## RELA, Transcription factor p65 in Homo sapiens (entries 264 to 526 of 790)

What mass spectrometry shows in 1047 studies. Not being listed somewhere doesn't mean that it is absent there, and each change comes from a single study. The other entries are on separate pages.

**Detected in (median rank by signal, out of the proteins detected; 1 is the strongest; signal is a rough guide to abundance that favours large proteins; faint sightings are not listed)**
- SKM-1 cells  #2000 of 6000 (1 study)
- skin organoid epidermis  #2200 of 7100 (1 study)
- ovarian carcinoma  #1700 of 4400 (1 study)
- SeAx cells  #1600 of 3500 (1 study)
- intestinal organoid monolayers (Homo sapiens with microbial community)  #2100 of 6300 (1 study)
- Mono-Mac-6 cells  #2000 of 6000 (1 study)
- HFF-1 cells  #1800 of 4700 (4 studies, 1600 to 2100)
- Capan-2 cells  #1600 of 3600 (2 studies, 1500 to 1600)
- OVCAR-8 cells  #2100 of 6000 (3 studies, 1500 to 2100)
- RPE1 cells  #1800 of 4600 (3 studies, 1600 to 2300)
- Jurkat cells  #2100 of 6500 (15 studies, middle half 2000 to 2400)
- A549 cells (Homo sapiens with Influenza A virus)  #2200 of 7100 (4 studies, 2200 to 4400)
- RS4;11 cells  #2000 of 5800 (1 study)
- thoracic aorta  #2200 of 6800 (1 study)
- bone marrow leukemic blasts  #1200 of 2200 (1 study)
- 92-1 cells  #1400 of 2900 (1 study)
- SUIT-2.028 cells  #1100 of 1700 (1 study)
- WM239A cells  #2300 of 7200 (1 study)
- meninges  #1500 of 3100 (1 study)
- A549 cells (Homo sapiens with Severe acute respiratory syndrome coronavirus 2)  #1700 of 4100 (4 studies, 1700 to 1900)
- MV4-11 cells  #2100 of 6300 (6 studies, 1800 to 2700)
- gingival fibroblasts (Homo sapiens with Human alphaherpesvirus 1)  #1900 of 5200 (1 study)
- KG-1 cells  #2100 of 6000 (1 study)
- tumor pericytes  #2000 of 5600 (1 study)
- KCNR cells  #2500 of 8700 (1 study)
- blood neutrophils  #1600 of 3300 (8 studies, middle half 1300 to 1700)
- A549-ACE2 cells  #2000 of 5700 (3 studies, 1100 to 2100)
- iPSC-derived microglia  #2200 of 6500 (3 studies, 340 to 2900)
- U1 cells (Homo sapiens with Human immunodeficiency virus 1)  #2200 of 6400 (1 study)
- platelets  #1600 of 3500 (3 studies, 1000 to 2300)
- U937 cells  #2100 of 5800 (5 studies, 1300 to 3200)
- NCI-H660 cells  #2600 of 9500 (1 study)
- MM6 cells  #2100 of 5900 (1 study)
- patient-derived tumoroids  #2200 of 6600 (1 study)
- LNCaP AI cells  #2200 of 6700 (1 study)
- SW480 cells  #2300 of 6900 (7 studies, 1100 to 3000)
- PL-21 cells  #2100 of 5700 (1 study)
- MelJuSo cells  #1900 of 5000 (2 studies, 1700 to 2200)
- SK-HEP-1 cells  #1600 of 3600 (1 study)
- neutrophils  #1500 of 3100 (4 studies, 1200 to 1800)
- A549 cells  #2200 of 6500 (24 studies, middle half 1900 to 2500)
- ARPE-19 cells  #2200 of 6600 (2 studies, 1700 to 2800)
- MDA-MB-468 cells  #2100 of 5600 (5 studies, 1400 to 2300)
- HFF-1 cells (Homo sapiens with Human betaherpesvirus 5)  #2000 of 5100 (1 study)
- fibroblasts (Homo sapiens with human cytomegalovirus)  #2200 of 6600 (1 study)
- A375R cells  #2100 of 5600 (1 study)
- HL-60 cells  #2100 of 5700 (3 studies, 1100 to 2100)
- A549 cells (Homo sapiens with Influenza B virus)  #2000 of 5300 (1 study)
- cerebral organoids  #2300 of 6800 (5 studies, 1500 to 2900)
- jejunal mucosa  #2200 of 6400 (1 study)
- hippocampus  #2000 of 5300 (1 study)
- MOLT-4 cells  #2100 of 5600 (2 studies, 1600 to 2600)
- double-positive cells  #2100 of 5800 (1 study)
- HFFF-TERT fibroblasts (Homo sapiens with human cytomegalovirus)  #2100 of 5800 (1 study)
- myotubes  #1900 of 4800 (1 study)
- RH36 cells  #1800 of 4300 (1 study)
- SU-DIPGXIII cells  #1400 of 2600 (1 study)
- epidermis  #1400 of 2600 (1 study)
- AsPC-1 cells  #1800 of 4000 (3 studies, 1500 to 2200)
- JHOC-5 cells  #2300 of 6900 (2 studies, 1400 to 3200)
- medulloblastoma tumor  #2600 of 8300 (1 study)
- THP-1 cells  #2000 of 4800 (17 studies, middle half 1500 to 2600)
- brain  #2000 of 5100 (3 studies, 2000 to 3000)
- aortic valve  #1800 of 3800 (1 study)
- monocyte-derived macrophages  #2100 of 5700 (6 studies, 1100 to 3700)
- low-grade serous ovarian carcinoma cell lines  #2100 of 5500 (1 study)
- SET-2 cells  #2200 of 5900 (1 study)
- MCF-7 cells  #2000 of 5000 (27 studies, middle half 1600 to 2400)
- MEG-01 cells  #2400 of 7300 (2 studies, 2200 to 2600)
- colon mucosa  #1900 of 4600 (2 studies, 1500 to 2400)
- telencephalic organoids  #2200 of 5900 (1 study)
- cortical organoids  #2000 of 4900 (4 studies, 1700 to 2500)
- MUTZ-3 cells  #1900 of 4200 (1 study)
- HEK293T cells  #2200 of 5700 (37 studies, middle half 2000 to 2600)
- myoblasts (Homo sapiens with Zika virus)  #1600 of 3300 (1 study)
- vertebra  #2200 of 5700 (1 study)
- HT-1080 cells  #2000 of 5000 (5 studies, 1100 to 2400)
- HFF-1 cells (Homo sapiens with Monkeypox virus)  #1600 of 3000 (1 study)
- BT40 cells  #2000 of 4600 (1 study)
- sputum  #1500 of 2600 (1 study)
- BT-20 cells  #2300 of 6000 (2 studies, 2000 to 2600)
- induced regulatory T cells  #1700 of 3500 (1 study)
- pancreatic tumor epithelium  #1600 of 3200 (1 study)
- glioma stem cells  #2700 of 8500 (2 studies, 2100 to 3300)
- pelvis  #2200 of 5400 (1 study)
- neurons  #2200 of 5800 (1 study)
- conventional CD4+ T cells  #1600 of 3000 (1 study)
- heart left ventricle  #2400 of 6800 (2 studies)
- stem cell-derived cardiomyocyte aggregates  #1800 of 4000 (1 study)
- UT-7 cells  #2200 of 5900 (1 study)
- SK-N-SH cells (Homo sapiens with Japanese encephalitis virus)  #1700 of 3200 (1 study)
- enteroids  #2300 of 6300 (1 study)
- ECRF24 cells  #1700 of 3300 (1 study)
- GP2d cells  #2300 of 6200 (1 study)
- skin tumor  #2400 of 6500 (1 study)
- adrenal gland  #2500 of 6900 (2 studies, 2100 to 2800)
- SNU-C5 cells (Homo sapiens with Escherichia coli)  #2800 of 9100 (1 study)
- GSC456 glioblastoma stem cells  #2500 of 7000 (1 study)
- Caki-1 cells  #1700 of 3400 (1 study)
- kidney tubules  #2100 of 5000 (1 study)
- JSQ-3 cells  #1700 of 3300 (1 study)
- SNU-C5 cells  #2700 of 8000 (1 study)
- craniopharyngioma  #2200 of 5300 (1 study)
- TT cells  #2700 of 8100 (1 study)
- hepatocytes  #2000 of 4500 (5 studies, 1600 to 2300)
- MCF10A cells  #2400 of 6300 (7 studies, 1700 to 3700)
- 1BR3-hTERT cells  #2600 of 7400 (1 study)
- esophagus  #2300 of 5800 (3 studies, 1500 to 3100)
- UMRC-2 cells  #1500 of 2400 (1 study)
- NCI-H929 cells  #2800 of 8500 (1 study)
- keratinocytes  #1900 of 4100 (6 studies, 1200 to 2300)
- monocytes (Homo sapiens with Zika virus)  #1600 of 2800 (1 study)
- regulatory T cells  #1700 of 3100 (1 study)
- CD3+ T cells  #1700 of 3100 (1 study)
- iPSC-derived retinal pigment epithelium  #2600 of 7600 (1 study)
- NCI-H1568 cells  #2500 of 7200 (1 study)
- myoblasts  #1800 of 3400 (1 study)
- HepAD38 cells  #2000 of 4400 (1 study)
- HPNE cells  #2100 of 4900 (1 study)
- breast  #2500 of 6600 (2 studies, 1600 to 3300)
- LN-18 cells  #1400 of 2300 (1 study)
- H4 cells  #2200 of 5100 (1 study)
- Calu-3 cells (Homo sapiens with Severe acute respiratory syndrome coronavirus 2)  #2600 of 7400 (4 studies, 2000 to 3100)
- LGG275 astrocytoma cells  #2200 of 5300 (1 study)
- colon goblet cells  #2500 of 6800 (1 study)
- Ramos cells  #2300 of 5500 (4 studies, 1300 to 2600)
- Kasumi-1 cells  #2000 of 4500 (3 studies, 1200 to 2500)
- SK-MEL-2 cells  #2500 of 6600 (1 study)
- thyroid gland  #2000 of 4100 (2 studies, 1800 to 2100)
- HEL92.1.7 cells  #2300 of 5800 (1 study)
- Ishikawa cells  #2200 of 5400 (2 studies, 2200 to 2300)
- MCF7 and T47D cells  #2600 of 7400 (1 study)
- Caco-2 cells  #2200 of 5200 (5 studies, 1100 to 3200)
- HMC3 cells  #2800 of 8100 (2 studies, 2100 to 3400)
- skin  #1800 of 3400 (7 studies, 960 to 2300)
- SK-MEL-28 cells  #3200 of 11000 (1 study)
- LNCaP cells  #2400 of 6100 (6 studies, 1500 to 3700)
- PNT1A cells  #2200 of 5300 (1 study)
- COR-L24 cells  #2900 of 8500 (1 study)
- ALL-SIL cells  #1800 of 3300 (1 study)
- pancreatic neuroendocrine neoplasm  #2600 of 7000 (1 study)
- induced neurons  #2900 of 8700 (2 studies, 2000 to 3800)
- MO3.13 cells  #1500 of 2400 (2 studies, 1000 to 2000)
- exocrine pancreas  #2400 of 5800 (2 studies, 2000 to 2700)
- MIA PaCa-2 cells  #2300 of 5600 (10 studies, middle half 2000 to 2700)
- CD4+ CAR-T cells  #2200 of 5100 (1 study)
- CA1 region of hippocampus  #2300 of 5300 (1 study)
- SK-N-SH cells (Homo sapiens with West Nile virus)  #1800 of 3200 (1 study)
- OCI-AML2 cells  #2300 of 5200 (2 studies, 2100 to 2400)
- peripheral blood leukemia cells  #2300 of 5600 (3 studies, 2300 to 3000)
- OV81.2 cells  #2600 of 7200 (1 study)
- LOUCY cells  #1900 of 3600 (1 study)
- thymus  #1700 of 3100 (1 study)
- skull  #2000 of 4200 (2 studies, 1500 to 2500)
- granulosa cells  #2100 of 4600 (2 studies)
- valve interstitial cells  #2700 of 7600 (1 study)
- jejunal enterocytes  #2500 of 6200 (1 study)
- HSB-2 cells  #1800 of 3300 (1 study)
- SIG-M5 cells  #2400 of 5800 (1 study)
- pancreas  #2100 of 4500 (5 studies, 1400 to 2700)
- metastatic pancreatic ductal adenocarcinoma tumor  #2600 of 7000 (1 study)
- MDA-MB-231-LM2 cells  #2400 of 5600 (1 study)
- UPMD2 cells  #1800 of 3200 (1 study)
- Burkitt lymphoma tumor  #2200 of 4900 (1 study)
- iPSC-derived endothelial cells  #2600 of 6700 (1 study)
- neuroepithelial stem cells  #1800 of 3200 (1 study)
- colon organoids  #2300 of 5400 (2 studies, 2000 to 2700)
- RPTEC/TERT1 cells  #1800 of 3300 (2 studies, 1400 to 2300)
- HBEC3-KT cells  #2200 of 4600 (1 study)
- HPAF-II cells  #2200 of 4900 (1 study)
- KM12L4a cells  #2400 of 5600 (1 study)
- HPB-ALL cells  #1800 of 3200 (1 study)
- PLB-985 cells  #2500 of 5900 (1 study)
- hematopoietic stem cells  #1900 of 3500 (1 study)
- AML cells  #2500 of 5800 (4 studies, 1400 to 2500)
- NCI-H23 cells  #2500 of 6100 (2 studies, 1900 to 3100)
- UPMM2 cells  #1800 of 3000 (1 study)
- CHME3 cells  #2000 of 3800 (1 study)
- NCI-H2030 cells  #2400 of 5600 (2 studies, 2000 to 2800)
- colon submucosa/wall  #1800 of 3000 (1 study)
- HFFF2 cells (Homo sapiens with Human betaherpesvirus 5)  #2700 of 6800 (1 study)
- iPSC-derived astrocytes (Homo sapiens with JC polyomavirus)  #2800 of 7600 (1 study)
- A549 cells (Homo sapiens with Human adenovirus C serotype 5)  #2400 of 5600 (1 study)
- peripheral blood leukocytes  #2100 of 4100 (1 study)
- Ewing sarcoma xenograft tumors (Homo sapiens with Mus musculus)  #2400 of 5600 (1 study)
- honeycomb cyst airway  #1900 of 3500 (1 study)
- HAP1 cells  #2700 of 7100 (10 studies, middle half 2400 to 3300)
- small airway  #1700 of 2600 (1 study)
- Huh7 cells  #2800 of 7600 (7 studies, 1300 to 4100)
- Huh-7 Lunet cells  #1700 of 2700 (1 study)
- colon cancer cells  #2500 of 6100 (1 study)
- HPAC cells  #1600 of 2400 (3 studies, 1200 to 2100)
- HCT-15 cells  #2500 of 5900 (2 studies, 1300 to 3700)
- cytotrophoblast progenitor cells  #1800 of 2900 (1 study)
- SUP-T1 cells  #1800 of 3100 (1 study)
- T2 cells  #2200 of 4700 (1 study)
- SK-N-SH cells  #1900 of 3300 (1 study)
- lung  #2200 of 4700 (7 studies, 1200 to 2400)
- MEL202 R625G-DEG cells  #2900 of 7900 (1 study)
- H460 cells  #2600 of 6500 (1 study)
- peripheral blood AML blasts  #2400 of 5500 (1 study)
- Panc 10.05 cells  #2400 of 5500 (1 study)
- midbrain organoids  #2600 of 6300 (1 study)
- LN-229 cells  #1800 of 2900 (1 study)
- LS174T cells  #2300 of 4700 (2 studies, 2000 to 2500)
- NB4 cells  #2300 of 4900 (2 studies, 2200 to 2400)
- anus  #1700 of 2600 (1 study)
- RD cells  #2900 of 7700 (2 studies)
- SW1710 cells  #1700 of 2500 (1 study)
- Calu-3 cells  #2800 of 7400 (2 studies, 2200 to 3500)
- H1792 cells  #1800 of 2900 (1 study)
- AML blasts  #2500 of 5800 (2 studies, 2300 to 2700)
- N/TERT keratinocytes  #2300 of 4700 (1 study)
- brain organoids (Homo sapiens with Oropouche virus)  #2400 of 5200 (1 study)
- fibroblasts  #2700 of 6800 (5 studies, 2000 to 3100)
- esophageal epithelium  #1700 of 2500 (1 study)
- intestinal epithelial cell monolayers  #2500 of 5500 (1 study)
- circulating osteoprogenitor cells  #1800 of 2900 (1 study)
- primary hepatocytes  #2500 of 5400 (2 studies, 2400 to 2500)
- UPMM3 cells  #1900 of 3200 (1 study)
- frontal lobe  #1800 of 2900 (1 study)
- activated CD4+ T cells  #2000 of 3400 (1 study)
- skeletal muscle myotubes  #2000 of 3400 (2 studies, 1800 to 2100)
- TIG-3 cells  #2800 of 6700 (1 study)
- RC-K8 cells  #3000 of 7800 (1 study)
- olfactory mucosa  #2000 of 3300 (1 study)
- MOLT-16 cells  #2000 of 3400 (1 study)
- colorectal tumor  #2800 of 7000 (2 studies, 2700 to 3000)
- CCRF-CEM cells  #2100 of 3600 (1 study)
- PEER cells  #2000 of 3400 (1 study)
- HepG2 cells  #2800 of 6700 (17 studies, middle half 1900 to 3000)
- H226 cells  #1900 of 3100 (1 study)
- urinary bladder  #2300 of 4600 (1 study)
- 3D bone model  #2000 of 3300 (1 study)
- OVCAR-3 cells  #3200 of 8700 (2 studies, 2300 to 4100)
- Expi293F cells  #2000 of 3400 (1 study)
- pancreatic cancer cells  #2900 of 7000 (2 studies, 1800 to 4000)
- iPSC-derived macrophages  #2300 of 4500 (4 studies, 400 to 2500)
- prostate cancer cells  #3200 of 8400 (2 studies, 2700 to 3600)
- THP-1 cells (Homo sapiens with Mycobacterium marinum)  #1900 of 3100 (1 study)
- BxPC-3 cells  #2000 of 3300 (3 studies, 1500 to 2400)
- HFFF-TERT fibroblasts (Homo sapiens with Human betaherpesvirus 5)  #2900 of 7000 (2 studies, 2800 to 3100)
- cardiac fibroblasts  #2200 of 3900 (1 study)
- intermediate monocytes  #2200 of 4100 (1 study)
- skin-derived mast cells  #2200 of 4100 (1 study)
- hepatocyte spheroids  #2100 of 3700 (1 study)
- SW48 cells  #2000 of 3400 (1 study)
- SK-N-BE(2) cells  #2800 of 6600 (2 studies, 2500 to 3200)
- T-ALL cells  #3000 of 7500 (1 study)
- imBMEP-A cells  #2100 of 3500 (1 study)
- DKFZ-BT40 cells  #2600 of 5600 (1 study)
- colorectal cancer organoids  #2800 of 6300 (2 studies, 2100 to 3500)
- gastric cancer cell lines  #3000 of 7500 (1 study)
- cancer-associated fibroblasts  #2900 of 6700 (2 studies, 1900 to 3900)
- osteosarcoma cells  #3000 of 7100 (1 study)
- A-498 cells  #2600 of 5300 (2 studies, 2200 to 2900)
- A549 cells (Homo sapiens with Simian adenovirus Y25 with Severe acute respiratory syndrome coronavirus 2)  #2800 of 6400 (1 study)
- colorectal adenoma  #2600 of 5200 (2 studies, 2300 to 2800)
- AC16 cells  #2900 of 6500 (2 studies, 2100 to 3600)
- VL-17A cells  #2800 of 6100 (1 study)
- right atrium  #2600 of 5200 (2 studies)
- pancreatic islets  #2700 of 5800 (2 studies, 1700 to 3800)
- retinal pigment epithelium  #3000 of 7100 (1 study)